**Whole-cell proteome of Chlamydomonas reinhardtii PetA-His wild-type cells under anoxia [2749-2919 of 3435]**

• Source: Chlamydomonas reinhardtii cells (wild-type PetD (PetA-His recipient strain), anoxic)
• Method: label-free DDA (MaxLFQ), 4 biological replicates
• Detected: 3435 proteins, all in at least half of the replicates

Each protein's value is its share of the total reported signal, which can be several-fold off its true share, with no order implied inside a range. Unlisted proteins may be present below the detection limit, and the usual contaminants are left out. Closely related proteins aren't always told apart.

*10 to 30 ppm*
• PUS10 RNA pseudouridine synthase (CHLRE_01g007651v5)
• __unknown protein__ aka Cre01.g015750_4532.1 aka Cre01.g015750_4532.2 (CHLRE_01g015750v5)
• CPL11 translation factor aka Cre01.g015950_4532.1 (CHLRE_01g015950v5)
• __unknown protein__ aka Cre01.g019600_4532.1 (CHLRE_01g019600v5)
• HEL5 DEAD/DEAH-box helicase possibly plastid targeted aka CPLD46 aka Cre01.g027150_4532.1 (CHLRE_01g027150v5)
• GEA1 Putative lysophospholipase, glycerol-ester acylhydrolase aka Cre01.g028250_4532.1 (CHLRE_01g028250v5)
• CSN2 COP9 signalosome subunit aka Cre01.g030800_4532.1 (CHLRE_01g030800v5)
• __unknown protein__ aka Cre01.g035000_4532.1 (CHLRE_01g035000v5)
• EXN3 Exoribonuclease II aka Cre01.g036600_4532.1 aka Cre01.g036600_4532.2 (CHLRE_01g036600v5)
• __unknown protein__ aka Cre01.g054700_4532.1 (CHLRE_01g054700v5)
• __unknown protein__ (CHLRE_02g073900v5)
• __unknown protein__ aka Cre02.g084600_4532.2 (CHLRE_02g084600v5)
• __unknown protein__ aka Cre02.g095150_4532.1 (CHLRE_02g095150v5)
• PEX19 Putative peroxisome biogenesis protein aka Cre02.g119000_4532.1 (CHLRE_02g119000v5)
• FAP96 Flagellar Associated Protein 96 aka Cre03.g146127_4532.1 (CHLRE_03g146127v5)
• __unknown protein__ (CHLRE_03g161800v5)
• __unknown protein__ aka Cre03.g165300_4532.1 (CHLRE_03g165300v5)
• __unknown protein__ aka Cre03.g173600_4532.1 (CHLRE_03g173600v5)
• __unknown protein__ aka Cre03.g176500_4532.1 (CHLRE_03g176500v5)
• TOP1 DNA topoisomerase I aka Cre03.g178600_4532.1 aka Cre03.g178600_4532.2 (CHLRE_03g178600v5)
• HEL20 DEAD/DEAH box helicase aka Cre03.g188550_4532.1 (CHLRE_03g188550v5)
• PLAP2 Plastid lipid associated protein aka Cre03.g188650_4532.1 (CHLRE_03g188650v5)
• PPP16 Phosphoprotein phosphatase 2C-related aka Cre03.g201400_4532.1 (CHLRE_03g201400v5)
• SNF1 SNF1-related kinase (CHLRE_04g211600v5)
• __unknown protein__ (CHLRE_05g230600v5)
• __unknown protein__ aka COA1 aka Cre05.g232752_4532.1 (CHLRE_05g232752v5)
• __unknown protein__ aka OPR125 aka Cre05.g235550_4532.1 (CHLRE_05g235550v5)
• __unknown protein__ (CHLRE_05g241655v5)
• PDK3 Pyruvate dehydrogenase kinase aka Cre05.g241750_4532.2 (CHLRE_05g241750v5)
• CGL70 Conserved in the Green Lineage aka Cre06.g252350.t2.1 (CHLRE_06g252350v5)
• __unknown protein__ aka Cre06.g269650_4532.1 (CHLRE_06g269650v5)
• __unknown protein__ aka Cre06.g271850_4532.1 (CHLRE_06g271850v5)
• Glycerol-3-phosphate acyltransferase (CHLRE_06g273250v5)
• RPN3 26S proteasome regulatory subunit aka Cre06.g275650_4532.1 (CHLRE_06g275650v5)
• __unknown protein__ (CHLRE_06g283200v5)
• Dimethyl transferase for modification of 16S rRNA aka KSGA1 aka Cre06.g309300_4532.1 (CHLRE_06g309300v5)
• MRPS17 Mitochondrial ribosomal protein S17 aka Cre07.g337800_4532.1 (CHLRE_07g337800v5)
• CPLD50 Conserved in the Plant Lineage and Diatoms aka Cre07.g338350_4532.1 aka Cre07.g338350_4532.2 (CHLRE_07g338350v5)
• __unknown protein__ aka Cre07.g348700_4532.1 (CHLRE_07g348700v5)
• __unknown protein__ aka Cre07.g352300_4532.1 (CHLRE_07g352300v5)
• Short-chain dehydrogenase/reductase aka Cre07.g352450_4532.1 (CHLRE_07g352450v5)
• ERM4 ERD4-related membrane protein aka Cre08.g360600_4532.1 (CHLRE_08g360600v5)
• __unknown protein__ (CHLRE_08g363700v5)
• FAP29 von Willebrand Factor Type A Domain Flagellar Associated Protein 29 aka Cre08.g364300_4532.1 (CHLRE_08g364300v5)
• __unknown protein__ aka Cre08.g365450_4532.1 (CHLRE_08g365450v5)
• ATG16 Autophagy related aka Cre08.g366150_4532.1 (CHLRE_08g366150v5)
• TSA2 Alanyl-tRNA-synthetase (CHLRE_08g368900v5)
• UBC18 E2M Ubiquitin-Conjugating Enzyme aka RCE1 aka Cre08.g370850_4532.1 (CHLRE_08g370850v5)
• CCB4 conserved protein required for cytochrome b6 assembly aka Cre08.g382300_4532.1 (CHLRE_08g382300v5)
• __unknown protein__ (CHLRE_09g386875v5)
• __unknown protein__ (CHLRE_09g395600v5)
• FKB62 Peptidyl-prolyl cis-trans isomerase, FKBP-type aka Cre09.g398067_4532.1 aka Cre09.g398067_4532.2 (CHLRE_09g398067v5)
• __unknown protein__ aka Cre09.g408464_4532.1 (CHLRE_09g408464v5)
• __unknown protein__ (CHLRE_09g410300v5)
• TRX22 Putative thioredoxin-like protein (CHLRE_10g426400v5)
• Pre-mRNA splicing factor aka Cre10.g427150_4532.1 (CHLRE_10g427150v5)
• HEL45 DEAD/DEAH box helicase-related protein aka Cre10.g436650_4532.1 (CHLRE_10g436650v5)
• ROC76 Rythm Of Chloroplast 76 (CHLRE_10g438850v5)
• __unknown protein__ aka Cre10.g446000_4532.1 (CHLRE_10g446000v5)
• __unknown protein__ (CHLRE_10g453350v5)
• CYN71 Cyclophilin aka Cre10.g453900_4532.1 aka Cre10.g453900_4532.4 aka Cre10.g453900_4532.2 aka Cre10.g453900_4532.3 (CHLRE_10g453900v5)
• __unknown protein__ aka Cre10.g457100_4532.1 (CHLRE_10g457100v5)
• SRR33 Scavenger receptor cysteine rich (SRCR) protein aka Cre10.g458900_4532.1 (CHLRE_10g458900v5)
• __unknown protein__ aka DCI1 aka Cre10.g463150_4532.1 (CHLRE_10g463150v5)
• __unknown protein__ (CHLRE_10g463300v5)
• __unknown protein__ aka Cre11.g467682_4532.1 (CHLRE_11g467682v5)
• __unknown protein__ (CHLRE_11g467757v5)
• __unknown protein__ (CHLRE_11g468350v5)
• __unknown protein__ aka Cre11.g468377_4532.1 aka Cre11.g468377_4532.2 (CHLRE_11g468377v5)
• __unknown protein__ aka Cre11.g480800_4532.1 (CHLRE_11g480800v5)
• __unknown protein__ aka Cre11.g481900_4532.1 (CHLRE_11g481900v5)
• __unknown protein__ aka Cre12.g484150_4532.1 (CHLRE_12g484150v5)
• CGL49 ARF/SAR superfamily small monomeric GTP binding protein aka Cre12.g487850_4532.1 (CHLRE_12g487850v5)
• SHD1 SH2-domain protein aka Cre12.g489150_4532.1 aka Cre12.g489150_4532.3 (CHLRE_12g489150v5)
• Uncharacterized protein (CHLRE_12g506000v5)
• __unknown protein__ (CHLRE_12g510000v5)
• GPD1 Glycerol-3-phosphate dehydrogenase/dihydroxyacetone-3-phosphate reductase (CHLRE_12g511150v5)
• __unknown protein__ aka POB14 aka Cre12.g521300_4532.1 (CHLRE_12g521300v5)
• HEL56 DEAD box ATP-dependent RNA helicase aka Cre12.g526850_4532.2 (CHLRE_12g526850v5)
• Flagellar associated protein (CHLRE_12g544450v5)
• DOI1 outer arm dynein interacting protein aka Cre12.g552900_4532.1 (CHLRE_12g552900v5)
• CNK2 NIMA-Related Kinase 2 aka Cre12.g560350_4532.1 (CHLRE_12g560350v5)
• IGS1 Indole-3-glycerol-phosphate synthase (CHLRE_13g575800v5)
• Xaa-His dipeptidase (CHLRE_13g607000v5)
• GCH3 Putative GTP cyclohydrolase aka Cre14.g620350_4532.1 (CHLRE_14g620350v5)
• __unknown protein__ aka Cre16.g652900_4532.1 (CHLRE_16g652900v5)
• __unknown protein__ aka Cre16.g655600_4532.1 (CHLRE_16g655600v5)
• GOX17 Glyoxal oxidase 17 aka Cre16.g657200_4532.1 (CHLRE_16g657200v5)
• MUT9 related kinase, serine/threonine protein kinase aka Cre16.g666200_4532.1 (CHLRE_16g666200v5)
• __unknown protein__ aka Cre16.g670850_4532.1 (CHLRE_16g670850v5)
• __unknown protein__ aka Cre16.g674650_4532.1 (CHLRE_16g674650v5)
• __unknown protein__ aka Cre16.g677850_4532.1 (CHLRE_16g677850v5)
• QOR1 NADPH quinone oxidoreductase aka Cre16.g677950_4532.1 (CHLRE_16g677950v5)
• __unknown protein__ aka Cre16.g684650_4532.1 (CHLRE_16g684650v5)
• __unknown protein__ aka HPR5 aka Cre16.g689700_4532.1 (CHLRE_16g689700v5)
• FAP43 Flagellar Associated Protein 43 aka Cre16.g691440_4532.1 (CHLRE_16g691440v5)
• __unknown protein__ aka Cre16.g694208_4532.1 (CHLRE_16g694208v5)
• FAP172 Flagellar Associated Protein 172 (CHLRE_17g698365v5)
• __unknown protein__ (CHLRE_17g707500v5)
• FAP88 Flagellar Associated Protein 88 aka Cre17.g718900_4532.1 (CHLRE_17g718900v5)
• __unknown protein__ (CHLRE_17g721650v5)
• Sodium:bile acid symporter (CHLRE_17g725650v5)
• CGL96 Conserved in the Green Lineage aka Cre17.g726650_4532.1 (CHLRE_17g726650v5)
• HYDG1 Hydrogenase assembly factor/biotin synthase aka Cre06.g296700_4532.1 aka Cre06.g296700_4532.2 (Cre06.g296700.t1.2)
• CNX5 Molybdopterin cofactor sulfurase aka NOFNIR1 aka Cre09.g389089_4532.1 (Cre09.g389089.t1.2)
• TAB2 conserved chloroplast PsaB RNA binding protein aka Cre17.g702500_4532.1 (Cre17.g702500.t1.2)
• __unknown protein__ (Cre17.g802036_4532.1)
• Flap endonuclease 1 (FEN1)

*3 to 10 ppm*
• Chloroplast DnaJ-like protein 3 (CHLRE_01g009900v5)
• __unknown protein__ aka Cre01.g021650_4532.1 (CHLRE_01g021650v5)
• __unknown protein__ aka Cre01.g026650_4532.2 (CHLRE_01g026650v5)
• DEG8 Deg protease aka Cre01.g028350_4532.1 (CHLRE_01g028350v5)
• CYN19-1 Cyclophilin (CHLRE_01g037400v5)
• NCR2 Cytochrome P450 reductase, possibly CYP505 family aka Cre01.g039350_4532.1 (CHLRE_01g039350v5)
• PLAP1 Plastid lipid associated protein (CHLRE_01g039550v5)
• __unknown protein__ aka Cre01.g049550_4532.1 (CHLRE_01g049550v5)
• GUM1 Putative guanidinoacetate N-methyltransferase aka Cre01.g050050_4532.1 (CHLRE_01g050050v5)
• BLP1 Bystin-like protein aka Cre01.g063267_4532.1 (CHLRE_01g063267v5)
• BIP2 Endoplasmic reticulum associated Hsp70 protein aka Cre02.g080600_4532.1 (CHLRE_02g080600v5)
• __unknown protein__ aka Cre02.g081550_4532.1 (CHLRE_02g081550v5)
• OPR5 OctotricoPeptide Repeat Protein (CHLRE_02g109050v5)
• DHC9 Axonemal inner arm dynein heavy chain, dynein c (monomeric) aka Cre02.g141606_4532.1 (CHLRE_02g141606v5)
• __unknown protein__ aka Cre03.g149150_4532.1 (CHLRE_03g149150v5)
• CHM1 Chorismate mutase aka Cre03.g155200_4532.1 aka Cre03.g155200_4532.2 (CHLRE_03g155200v5)
• __unknown protein__ aka Cre03.g167924_4532.1 (CHLRE_03g167924v5)
• PHC69 Pherophorin-chlamydomonas homolog 69 aka Cre03.g192250_4532.1 (CHLRE_03g192250v5)
• __unknown protein__ aka Cre03.g201776_4532.1 (CHLRE_03g201776v5)
• CYN57 Cyclophilin aka Cre04.g215950_4532.1 (CHLRE_04g215950v5)
• Haloacid dehalogenase-like hydrolase (HAD) superfamily protein aka Cre05.g236150_4532.1 aka Cre05.g236150_4532.2 (CHLRE_05g236150v5)
• __unknown protein__ (CHLRE_06g255400v5)
• TOM5 Translocase of mitochondrial outer membrane aka Cre06.g276001_4532.1 (CHLRE_06g276001v5)
• __unknown protein__ aka Cre06.g278147_4532.1 (CHLRE_06g278147v5)
• __unknown protein__ (CHLRE_06g278183v5)
• __unknown protein__ aka Cre07.g312900_4532.1 aka Cre07.g312900_4532.2 (CHLRE_07g312900v5)
• RNA polymerase coactivator (CHLRE_07g325722v5)
• MRPL24 Putative mitochondrial ribosomal protein L24 aka Cre07.g330450_4532.1 (CHLRE_07g330450v5)
• CGL149 Conserved in the Green Lineage aka Cre07.g340650_4532.1 (CHLRE_07g340650v5)
• FAD-dependent oxidoreductase aka Cre07.g346800_4532.3 (CHLRE_07g346800v5)
• FIP37B FKBP12 interacting protein aka Cre07.g347250_4532.1 (CHLRE_07g347250v5)
• Putative dehydrogenase aka Cre07.g349700_4532.1 (CHLRE_07g349700v5)
• PFH16 Prolyl 4-hydroxylase 16 (CHLRE_08g369300v5)
• __unknown protein__ aka Cre08.g375850_4532.1 (CHLRE_08g375850v5)
• S-adenosyl-L-methionine-dependent methyltransferase aka Cre08.g378250_4532.2 (CHLRE_08g378250v5)
• __unknown protein__ aka Cre08.g382950_4532.1 (CHLRE_08g382950v5)
• OEP80 putative outer membrane chloroplast translocon protein (CHLRE_09g388097v5)
• __unknown protein__ aka Cre09.g390282_4532.2 (CHLRE_09g390282v5)
• Serine carboxypeptidase aka Cre09.g414800_4532.1 aka Cre09.g414800.t2.1 (CHLRE_09g414800v5)
• OPR46 OctotricoPeptide Repeat Protein aka Cre10.g432400_4532.1 (CHLRE_10g432400v5)
• PHC25 Pherophorin-chlamydomonas homolog 25 (CHLRE_10g451752v5)
• __unknown protein__ aka Cre11.g467568_4532.1 (CHLRE_11g467568v5)
• FAP194 Flagellar Associated Protein 194 aka Cre12.g522150_4532.1 (CHLRE_12g522150v5)
• ALK1 Aurora-like kinase aka Cre12.g529550_4532.6 (CHLRE_12g529550v5)
• PHC53 Pherophorin-chlamydomonas homolog 53 (CHLRE_12g546800v5)
• __unknown protein__ (CHLRE_12g547050v5)
• __unknown protein__ (CHLRE_12g551100v5)
• NDA7 Type-II NADH dehydrogenase aka Cre12.g556228_4532.1 (CHLRE_12g556228v5)
• COPZ2 Zeta2 subunit of COP-I complex aka Cre12.g561200_4532.1 (CHLRE_12g561200v5)
• __unknown protein__ (CHLRE_13g581900v5)
• __unknown protein__ aka Cre13.g585100_4532.1 (CHLRE_13g585100v5)
• __unknown protein__ aka Cre13.g589870_4532.2 (CHLRE_13g589870v5)
• __unknown protein__ (CHLRE_14g613350v5)
• CPLD16 Putative RNA methyl transferase aka Cre16.g649400_4532.1 (CHLRE_16g649400v5)
• __unknown protein__ aka Cre16.g672050_4532.1 aka Cre16.g672050.t2.1 (CHLRE_16g672050v5)
• __unknown protein__ (CHLRE_16g676550v5)
• ETF1 Electron transfer flavoprotein alpha subunit aka ETFA1 aka Cre16.g687950_4532.1 (CHLRE_16g687950v5)
• __unknown protein__ (CHLRE_17g741100v5)
• FAD dependent oxidoreductase (CHLRE_17g744997v5)
• MOT7 motile cilia related aka Cre01.g038750_4532.1 (Cre01.g038750.t1.2)
• PDK1 Putative pyruvate dehydrogenase kinase (Cre06.g252300.t1.2)
• Dynein regulatory complex subunit 2 (DRC2)
• Dynein regulatory complex subunit 4 (DRC4)